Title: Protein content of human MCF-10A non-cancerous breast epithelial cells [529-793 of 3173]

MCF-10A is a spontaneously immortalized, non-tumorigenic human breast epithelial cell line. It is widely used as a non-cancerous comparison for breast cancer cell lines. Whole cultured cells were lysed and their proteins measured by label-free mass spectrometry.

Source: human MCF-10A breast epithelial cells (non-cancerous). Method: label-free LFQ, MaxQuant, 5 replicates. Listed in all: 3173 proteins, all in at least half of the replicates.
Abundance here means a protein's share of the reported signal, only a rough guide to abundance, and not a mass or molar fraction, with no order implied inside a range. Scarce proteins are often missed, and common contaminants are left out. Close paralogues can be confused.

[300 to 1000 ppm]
{"gene_name": "ABRACL", "protein": "Costars family protein ABRACL"}
{"gene_name": "ACAA2", "protein": "3-ketoacyl-CoA thiolase, mitochondrial"}
{"gene_name": "ACADM", "protein": "Medium-chain specific acyl-CoA dehydrogenase, mitochondrial"}
{"gene_name": "AKR1A1", "protein": "Aldo-keto reductase family 1 member A1"}
{"gene_name": "ANP32B", "protein": "Acidic leucine-rich nuclear phosphoprotein 32 family member B"}
{"gene_name": "ANXA8", "protein": "Annexin A8"}
{"gene_name": "ASS1", "protein": "Argininosuccinate synthase"}
{"gene_name": "ATIC", "protein": "Bifunctional purine biosynthesis protein ATIC"}
{"gene_name": "ATP5MG", "protein": "ATP synthase F(0) complex subunit g, mitochondrial"}
{"gene_name": "ATP5MK", "protein": "ATP synthase F(0) complex subunit k, mitochondrial"}
{"gene_name": "BTF3", "protein": "Transcription factor BTF3"}
{"gene_name": "CACYBP", "protein": "Calcyclin-binding protein"}
{"gene_name": "CD109", "protein": "CD109 antigen"}
{"gene_name": "CD151", "protein": "CD151 antigen"}
{"gene_name": "COL17A1", "protein": "Collagen alpha-1(XVII) chain"}
{"gene_name": "COX6A1", "protein": "Cytochrome c oxidase subunit 6A1, mitochondrial"}
{"gene_name": "DARS1", "protein": "Aspartate--tRNA ligase, cytoplasmic"}
{"gene_name": "DBI", "protein": "Acyl-CoA-binding protein"}
{"gene_name": "DDT/DDTL", "protein": "D-dopachrome decarboxylase"}
{"gene_name": "DIAPH1", "protein": "Protein diaphanous homolog 1"}
{"gene_name": "DSG2", "protein": "Desmoglein-2"}
{"gene_name": "DYNLL1", "protein": "Dynein light chain 1, cytoplasmic"}
{"gene_name": "DYNLL2", "protein": "Dynein light chain 2, cytoplasmic"}
{"gene_name": "EIF2S1", "protein": "Eukaryotic translation initiation factor 2 subunit 1"}
{"gene_name": "EIF2S3/EIF2S3B", "protein": "Eukaryotic translation initiation factor 2 subunit 3"}
{"gene_name": "EIF3L", "protein": "Eukaryotic translation initiation factor 3 subunit L"}
{"gene_name": "EIF4G1", "protein": "Eukaryotic translation initiation factor 4 gamma 1"}
{"gene_name": "EVPL", "protein": "Envoplakin"}
{"gene_name": "FIS1", "protein": "Mitochondrial fission 1 protein"}
{"gene_name": "FUBP1", "protein": "Far upstream element-binding protein 1"}
{"gene_name": "GSTO1", "protein": "Glutathione S-transferase omega-1"}
{"gene_name": "HK1", "protein": "Hexokinase-1"}
{"gene_name": "HK2", "protein": "Hexokinase-2"}
{"gene_name": "HNRNPF", "protein": "Heterogeneous nuclear ribonucleoprotein F"}
{"gene_name": "KHDRBS1", "protein": "KH domain-containing, RNA-binding, signal transduction-associated protein 1"}
{"gene_name": "KHSRP", "protein": "Far upstream element-binding protein 2"}
{"gene_name": "LAD1", "protein": "Ladinin-1"}
{"gene_name": "LAMP1", "protein": "Lysosome-associated membrane glycoprotein 1"}
{"gene_name": "LMNB1", "protein": "Lamin-B1"}
{"gene_name": "MGST1", "protein": "Microsomal glutathione S-transferase 1"}
{"gene_name": "MYO1C", "protein": "Unconventional myosin-Ic"}
{"gene_name": "NUP98", "protein": "Nuclear pore complex protein Nup98-Nup96"}
{"gene_name": "PARP1", "protein": "Poly [ADP-ribose] polymerase 1"}
{"gene_name": "PDHB", "protein": "Pyruvate dehydrogenase E1 component subunit beta, mitochondrial"}
{"gene_name": "PPP2CB", "protein": "Serine/threonine-protein phosphatase 2A catalytic subunit beta isoform"}
{"gene_name": "PSMA2", "protein": "Proteasome subunit alpha type-2"}
{"gene_name": "PSMA4", "protein": "Proteasome subunit alpha type-4"}
{"gene_name": "PSMA7/PSMA8", "protein": "Proteasome subunit alpha type-7"}
{"gene_name": "PSMB2", "protein": "Proteasome subunit beta type-2"}
{"gene_name": "PSMD2", "protein": "26S proteasome non-ATPase regulatory subunit 2"}
{"gene_name": "PSMD4", "protein": "26S proteasome non-ATPase regulatory subunit 4"}
{"gene_name": "PSME1", "protein": "Proteasome activator complex subunit 1"}
{"gene_name": "PSME2", "protein": "Proteasome activator complex subunit 2"}
{"gene_name": "Q5U071", "protein": "High mobility group protein B2"}
{"gene_name": "RAB1B/RAB1C", "protein": "Ras-related protein Rab-1B"}
{"gene_name": "RAB7A", "protein": "Ras-related protein Rab-7a"}
{"gene_name": "RARS1", "protein": "Arginine--tRNA ligase, cytoplasmic"}
{"gene_name": "RCN1", "protein": "Reticulocalbin-1"}
{"gene_name": "REEP5", "protein": "Receptor expression-enhancing protein 5"}
{"gene_name": "RPN2", "protein": "Dolichyl-diphosphooligosaccharide--protein glycosyltransferase subunit 2"}
{"gene_name": "RUVBL2", "protein": "RuvB-like 2"}
{"gene_name": "SARG", "protein": "Specifically androgen-regulated gene protein"}
{"gene_name": "SARS1", "protein": "Serine--tRNA ligase, cytoplasmic"}
{"gene_name": "SEC13", "protein": "Protein SEC13 homolog"}
{"gene_name": "SEPTIN9", "protein": "Septin-9"}
{"gene_name": "SLC2A1", "protein": "Solute carrier family 2, facilitated glucose transporter member 1"}
{"gene_name": "SND1", "protein": "Staphylococcal nuclease domain-containing protein 1"}
{"gene_name": "SNRPD1", "protein": "Small nuclear ribonucleoprotein Sm D1"}
{"gene_name": "SNRPF", "protein": "Small nuclear ribonucleoprotein F"}
{"gene_name": "SPTBN1", "protein": "Spectrin beta chain, non-erythrocytic 1"}
{"gene_name": "SRSF1", "protein": "Serine/arginine-rich splicing factor 1"}
{"gene_name": "SSB", "protein": "Lupus La protein"}
{"gene_name": "SUCLG1", "protein": "Succinate--CoA ligase [ADP/GDP-forming] subunit alpha, mitochondrial"}
{"gene_name": "TPD52L2", "protein": "Tumor protein D54"}
{"gene_name": "TSC1", "protein": "Hamartin"}
{"gene_name": "TXNDC5", "protein": "Thioredoxin domain-containing protein 5"}
{"gene_name": "TYMP", "protein": "Thymidine phosphorylase"}
{"gene_name": "UQCRB", "protein": "Cytochrome b-c1 complex subunit 7"}
{"gene_name": "VAPA", "protein": "Vesicle-associated membrane protein-associated protein A"}
{"gene_name": "VARS1", "protein": "Valine--tRNA ligase"}
{"gene_name": "VAT1", "protein": "Synaptic vesicle membrane protein VAT-1 homolog"}
{"gene_name": "XRN2", "protein": "5'-3' exoribonuclease 2"}
{"gene_name": "YBX3", "protein": "Y-box-binding protein 3"}

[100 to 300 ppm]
{"gene_name": "ABHD14B", "protein_name": "Putative protein-lysine deacylase ABHD14B"}
{"gene_name": "ACSL3", "protein_name": "Fatty acid CoA ligase Acsl3"}
{"gene_name": "ADH5", "protein_name": "Alcohol dehydrogenase class-3"}
{"gene_name": "ADK", "protein_name": "Adenosine kinase"}
{"gene_name": "AK3", "protein_name": "GTP:AMP phosphotransferase AK3, mitochondrial"}
{"gene_name": "AK4", "protein_name": "Adenylate kinase 4, mitochondrial"}
{"gene_name": "AKR1B1", "protein_name": "Aldo-keto reductase family 1 member B1"}
{"gene_name": "ALDH1A3", "protein_name": "Retinaldehyde dehydrogenase 3"}
{"gene_name": "AP2B1", "protein_name": "AP-2 complex subunit beta"}
{"gene_name": "APEX1", "protein_name": "DNA repair nuclease/redox regulator APEX1"}
{"gene_name": "ARF6", "protein_name": "ADP-ribosylation factor 6"}
{"gene_name": "ATL3", "protein_name": "Atlastin-3"}
{"gene_name": "ATP5PF", "protein_name": "ATP synthase peripheral stalk subunit F6, mitochondrial"}
{"gene_name": "ATP6V1B2", "protein_name": "V-type proton ATPase subunit B, brain isoform"}
{"gene_name": "ATXN2L", "protein_name": "Ataxin-2-like protein"}
{"gene_name": "B3KVV6", "protein_name": "cDNA FLJ41607 fis, clone CTONG3001370, highly similar to Homo sapiens alpha-2-macroglobulin-like 1 (A2ML1), mRNA"}
{"gene_name": "BASP1", "protein_name": "Brain acid soluble protein 1"}
{"gene_name": "BLVRA", "protein_name": "Biliverdin reductase A"}
{"gene_name": "BPNT1", "protein_name": "3'(2'),5'-bisphosphate nucleotidase 1"}
{"gene_name": "BZW1", "protein_name": "eIF5-mimic protein 2"}
{"gene_name": "CARS2", "protein_name": "Probable cysteine--tRNA ligase, mitochondrial"}
{"gene_name": "CDC37", "protein_name": "Hsp90 co-chaperone Cdc37"}
{"gene_name": "CHD7", "protein_name": "Chromodomain-helicase-DNA-binding protein 7"}
{"gene_name": "CISD1", "protein_name": "CDGSH iron-sulfur domain-containing protein 1"}
{"gene_name": "CLIC4", "protein_name": "Chloride intracellular channel protein 4"}
{"gene_name": "CNBP", "protein_name": "CCHC-type zinc finger nucleic acid binding protein"}
{"gene_name": "CNDP2", "protein_name": "Cytosolic non-specific dipeptidase"}
{"gene_name": "COMT", "protein_name": "Catechol O-methyltransferase"}
{"gene_name": "COPA", "protein_name": "Coatomer subunit alpha"}
{"gene_name": "COPB1", "protein_name": "Coatomer subunit beta"}
{"gene_name": "COPG1", "protein_name": "Coatomer subunit gamma-1"}
{"gene_name": "CORO1B", "protein_name": "Coronin-1B"}
{"gene_name": "CORO1C", "protein_name": "Coronin-1C"}
{"gene_name": "COTL1", "protein_name": "Coactosin-like protein"}
{"gene_name": "COX6C", "protein_name": "Cytochrome c oxidase subunit 6C"}
{"gene_name": "CPNE3", "protein_name": "Copine-3"}
{"gene_name": "CRIP2", "protein_name": "Cysteine-rich protein 2"}
{"gene_name": "CTNNB1", "protein_name": "Catenin beta-1"}
{"gene_name": "CTNND1", "protein_name": "Catenin delta-1"}
{"gene_name": "DBN1", "protein_name": "Drebrin"}
{"gene_name": "DCUN1D5", "protein_name": "DCN1-like protein 5"}
{"gene_name": "DDX1", "protein_name": "ATP-dependent RNA helicase DDX1"}
{"gene_name": "DDX17", "protein_name": "Probable ATP-dependent RNA helicase DDX17"}
{"gene_name": "DLAT", "protein_name": "Dihydrolipoyllysine-residue acetyltransferase component of pyruvate dehydrogenase complex, mitochondrial"}
{"gene_name": "DST", "protein_name": "Dystonin"}
{"gene_name": "ECH1", "protein_name": "Delta(3,5)-Delta(2,4)-dienoyl-CoA isomerase, mitochondrial"}
{"gene_name": "ECI1", "protein_name": "Enoyl-CoA delta isomerase 1, mitochondrial"}
{"gene_name": "EFHD2", "protein_name": "EF-hand domain-containing protein D2"}
{"gene_name": "EHBP1L1", "protein_name": "EH domain-binding protein 1-like protein 1"}
{"gene_name": "EIF2S2", "protein_name": "Eukaryotic translation initiation factor 2 subunit 2"}
{"gene_name": "EIF3A", "protein_name": "Eukaryotic translation initiation factor 3 subunit A"}
{"gene_name": "EIF3D", "protein_name": "Eukaryotic translation initiation factor 3 subunit D"}
{"gene_name": "EIF4A2", "protein_name": "Eukaryotic initiation factor 4A-II"}
{"gene_name": "EIF4B", "protein_name": "Eukaryotic translation initiation factor 4B"}
{"gene_name": "ENSA", "protein_name": "Alpha-endosulfine"}
{"gene_name": "ERLIN1", "protein_name": "Erlin-1"}
{"gene_name": "ETF1", "protein_name": "Eukaryotic peptide chain release factor subunit 1"}
{"gene_name": "FBL", "protein_name": "rRNA 2'-O-methyltransferase fibrillarin"}
{"gene_name": "FKBP3", "protein_name": "Peptidyl-prolyl cis-trans isomerase FKBP3"}
{"gene_name": "G3BP1", "protein_name": "Ras GTPase-activating protein-binding protein 1"}
{"gene_name": "GARS1", "protein_name": "Glycine--tRNA ligase"}
{"gene_name": "GART", "protein_name": "Trifunctional purine biosynthetic protein adenosine-3"}
{"gene_name": "GBE1", "protein_name": "1,4-alpha-glucan-branching enzyme"}
{"gene_name": "GFUS", "protein_name": "GDP-L-fucose synthase"}
{"gene_name": "GLO1", "protein_name": "Lactoylglutathione lyase"}
{"gene_name": "GNAI2", "protein_name": "Guanine nucleotide-binding protein G(i) subunit alpha-2"}
{"gene_name": "GNB2", "protein_name": "Guanine nucleotide-binding protein G(I)/G(S)/G(T) subunit beta-2"}
{"gene_name": "GNG12", "protein_name": "Guanine nucleotide-binding protein G(I)/G(S)/G(O) subunit gamma-12"}
{"gene_name": "GOT1", "protein_name": "Aspartate aminotransferase, cytoplasmic"}
{"gene_name": "GSPT1", "protein_name": "Eukaryotic peptide chain release factor GTP-binding subunit ERF3A"}
{"gene_name": "HARS1", "protein_name": "Histidine--tRNA ligase, cytoplasmic"}
{"gene_name": "HDLBP", "protein_name": "Vigilin"}
{"gene_name": "HM13", "protein_name": "Signal peptide peptidase"}
{"gene_name": "HMGA1", "protein_name": "High mobility group protein HMG-I/HMG-Y"}
{"gene_name": "HMGN2", "protein_name": "Non-histone chromosomal protein HMG-17"}
{"gene_name": "HNRNPDL", "protein_name": "Heterogeneous nuclear ribonucleoprotein D-like"}
{"gene_name": "HNRNPR", "protein_name": "Heterogeneous nuclear ribonucleoprotein R"}
{"gene_name": "HPRT1", "protein_name": "Hypoxanthine-guanine phosphoribosyltransferase"}
{"gene_name": "HSD17B10", "protein_name": "3-hydroxyacyl-CoA dehydrogenase type-2"}
{"gene_name": "HSD17B4", "protein_name": "Peroxisomal multifunctional enzyme type 2"}
{"gene_name": "HSPH1", "protein_name": "Heat shock protein 105 kDa"}
{"gene_name": "IARS1", "protein_name": "Isoleucine--tRNA ligase, cytoplasmic"}
{"gene_name": "IDH3A", "protein_name": "Isocitrate dehydrogenase [NAD] subunit alpha, mitochondrial"}
{"gene_name": "IL18", "protein_name": "Interleukin-18"}
{"gene_name": "IMMT", "protein_name": "MICOS complex subunit MIC60"}
{"gene_name": "IMPDH2", "protein_name": "Inosine-5'-monophosphate dehydrogenase 2"}
{"gene_name": "ITGA3", "protein_name": "Integrin alpha-3"}
{"gene_name": "ITPR3", "protein_name": "Inositol 1,4,5-trisphosphate-gated calcium channel ITPR3"}
{"gene_name": "JPT1", "protein_name": "Jupiter microtubule associated homolog 1"}
{"gene_name": "KARS1", "protein_name": "Lysine--tRNA ligase"}
{"gene_name": "KTN1", "protein_name": "Kinectin"}
{"gene_name": "LAMB3", "protein_name": "Laminin subunit beta-3"}
{"gene_name": "LARS1", "protein_name": "Leucine--tRNA ligase, cytoplasmic"}
{"gene_name": "LCN2", "protein_name": "Neutrophil gelatinase-associated lipocalin"}
{"gene_name": "LETM1", "protein_name": "Mitochondrial proton/calcium exchanger protein"}
{"gene_name": "LMAN2", "protein_name": "Vesicular integral-membrane protein VIP36"}
{"gene_name": "LONP1", "protein_name": "Lon protease homolog, mitochondrial"}
{"gene_name": "LRPPRC", "protein_name": "Leucine-rich PPR motif-containing protein, mitochondrial"}
{"gene_name": "LRRFIP1", "protein_name": "Leucine-rich repeat flightless-interacting protein 1"}
{"gene_name": "LYPLA1", "protein_name": "Acyl-protein thioesterase 1"}
{"gene_name": "MAOA", "protein_name": "Amine oxidase [flavin-containing] A"}
{"gene_name": "MAP2K1", "protein_name": "Dual specificity mitogen-activated protein kinase kinase 1"}
{"gene_name": "MAPRE1", "protein_name": "Microtubule-associated protein RP/EB family member 1"}
{"gene_name": "MAT2A", "protein_name": "S-adenosylmethionine synthase isoform type-2"}
{"gene_name": "MGST3", "protein_name": "Glutathione S-transferase 3, mitochondrial"}
{"gene_name": "MRPL39", "protein_name": "Large ribosomal subunit protein mL39"}
{"gene_name": "MSMO1", "protein_name": "Methylsterol monooxygenase 1"}
{"gene_name": "MTDH", "protein_name": "Protein LYRIC"}
{"gene_name": "MTHFD1", "protein_name": "C-1-tetrahydrofolate synthase, cytoplasmic"}
{"gene_name": "NAMPT", "protein_name": "Nicotinamide phosphoribosyltransferase"}
{"gene_name": "NANS", "protein_name": "N-acetylneuraminate-9-phosphate synthase"}
{"gene_name": "NARS1", "protein_name": "Asparagine--tRNA ligase, cytoplasmic"}
{"gene_name": "NAXE", "protein_name": "NAD(P)H-hydrate epimerase"}
{"gene_name": "NEDD8/MDP1", "protein_name": "Ubiquitin-like protein NEDD8"}
{"gene_name": "OAT", "protein_name": "Ornithine aminotransferase, mitochondrial"}
{"gene_name": "OLA1", "protein_name": "Obg-like ATPase 1"}
{"gene_name": "P4HA1", "protein_name": "Prolyl 4-hydroxylase subunit alpha-1"}
{"gene_name": "PC", "protein_name": "Pyruvate carboxylase, mitochondrial"}
{"gene_name": "PCMT1", "protein_name": "Protein-L-isoaspartate(D-aspartate) O-methyltransferase"}
{"gene_name": "PDLIM1", "protein_name": "PDZ and LIM domain protein 1"}
{"gene_name": "PEA15", "protein_name": "Astrocytic phosphoprotein PEA-15"}
{"gene_name": "PGRMC1", "protein_name": "Membrane-associated progesterone receptor component 1"}
{"gene_name": "PKP3", "protein_name": "Plakophilin-3"}
{"gene_name": "PLOD2", "protein_name": "Procollagen-lysine,2-oxoglutarate 5-dioxygenase 2"}
{"gene_name": "PMPCA", "protein_name": "Mitochondrial-processing peptidase subunit alpha"}
{"gene_name": "PPIF", "protein_name": "Peptidyl-prolyl cis-trans isomerase F, mitochondrial"}
{"gene_name": "PRKDC", "protein_name": "DNA-dependent protein kinase catalytic subunit"}
{"gene_name": "PRPF8", "protein_name": "Pre-mRNA-processing-splicing factor 8"}
{"gene_name": "PSMA1", "protein_name": "Proteasome subunit alpha type-1"}
{"gene_name": "PSMA3", "protein_name": "Proteasome subunit alpha type-3"}
{"gene_name": "PSMB3", "protein_name": "Proteasome subunit beta type-3"}
{"gene_name": "PSMB6", "protein_name": "Proteasome subunit beta type-6"}
{"gene_name": "PSMD11", "protein_name": "26S proteasome non-ATPase regulatory subunit 11"}
{"gene_name": "RAB2A", "protein_name": "Ras-related protein Rab-2A"}
{"gene_name": "RAD23A", "protein_name": "UV excision repair protein RAD23 homolog A"}
{"gene_name": "RALA", "protein_name": "Ras-related protein Ral-A"}
{"gene_name": "RAP1A", "protein_name": "Ras-related protein Rap-1A"}
{"gene_name": "RAP1B/RAP1BL", "protein_name": "Ras-related protein Rap-1b"}
{"gene_name": "RPS21", "protein_name": "Small ribosomal subunit protein eS21"}
{"gene_name": "RUVBL1", "protein_name": "RuvB-like 1"}
{"gene_name": "S100A4", "protein_name": "Protein S100-A4"}
{"gene_name": "SCARB2", "protein_name": "Lysosome membrane protein 2"}
{"gene_name": "SDHB", "protein_name": "Succinate dehydrogenase [ubiquinone] iron-sulfur subunit, mitochondrial"}
{"gene_name": "SEC14L2", "protein_name": "SEC14-like protein 2"}
{"gene_name": "SEC61A1", "protein_name": "Protein transport protein Sec61 subunit alpha isoform 1"}
{"gene_name": "SEPTIN7", "protein_name": "Septin-7"}
{"gene_name": "SF3B2", "protein_name": "Splicing factor 3B subunit 2"}
{"gene_name": "SFXN3", "protein_name": "Sideroflexin-3"}
{"gene_name": "SLC16A1", "protein_name": "Monocarboxylate transporter 1"}
{"gene_name": "SLC16A3", "protein_name": "Monocarboxylate transporter 4"}
{"gene_name": "SLC25A1", "protein_name": "Tricarboxylate transport protein, mitochondrial"}
{"gene_name": "SLC25A11", "protein_name": "Mitochondrial 2-oxoglutarate/malate carrier protein"}
{"gene_name": "SLC25A24", "protein_name": "Mitochondrial adenyl nucleotide antiporter SLC25A24"}
{"gene_name": "SLC29A1", "protein_name": "Equilibrative nucleoside transporter 1"}
{"gene_name": "SLC7A5", "protein_name": "Large neutral amino acids transporter small subunit 1"}
{"gene_name": "SMS", "protein_name": "Spermine synthase"}
{"gene_name": "SNCG", "protein_name": "Gamma-synuclein"}
{"gene_name": "SNRPE", "protein_name": "Small nuclear ribonucleoprotein E"}
{"gene_name": "SNRPG/SNRPGP15", "protein_name": "Small nuclear ribonucleoprotein G"}
{"gene_name": "SNX13", "protein_name": "Sorting nexin-13"}
{"gene_name": "SOD2", "protein_name": "Superoxide dismutase [Mn], mitochondrial"}
{"gene_name": "SORD", "protein_name": "Sorbitol dehydrogenase"}
{"gene_name": "SRI", "protein_name": "Sorcin"}
{"gene_name": "SRP14", "protein_name": "Signal recognition particle 14 kDa protein"}
{"gene_name": "SUB1", "protein_name": "Activated RNA polymerase II transcriptional coactivator p15"}
{"gene_name": "SYNJ2BP", "protein_name": "Synaptojanin-2-binding protein"}
{"gene_name": "TARS1", "protein_name": "Threonine--tRNA ligase 1, cytoplasmic"}
{"gene_name": "TCOF1", "protein_name": "Treacle protein"}
{"gene_name": "TMEM43", "protein_name": "Transmembrane protein 43"}
{"gene_name": "TOMM22", "protein_name": "Mitochondrial import receptor subunit TOM22 homolog"}
{"gene_name": "TTLL12", "protein_name": "Tubulin--tyrosine ligase-like protein 12"}
{"gene_name": "U2AF1/U2AF1L4", "protein_name": "Splicing factor U2AF 35 kDa subunit"}
{"gene_name": "UBE2L3", "protein_name": "Ubiquitin-conjugating enzyme E2 L3"}
{"gene_name": "UBE2V1", "protein_name": "Ubiquitin-conjugating enzyme E2 variant 1"}
{"gene_name": "UFM1", "protein_name": "Ubiquitin-fold modifier 1"}
{"gene_name": "UQCRH", "protein_name": "Cytochrome b-c1 complex subunit 6, mitochondrial"}
{"gene_name": "UQCRQ", "protein_name": "Cytochrome b-c1 complex subunit 8"}
{"gene_name": "USP5", "protein_name": "Ubiquitin carboxyl-terminal hydrolase 5"}
{"gene_name": "VAMP8", "protein_name": "Vesicle-associated membrane protein 8"}
{"gene_name": "VPS35", "protein_name": "Vacuolar protein sorting-associated protein 35"}
{"gene_name": "VPS4B", "protein_name": "Vacuolar protein sorting-associated protein 4B"}
{"gene_name": "ZYX", "protein_name": "Zyxin"}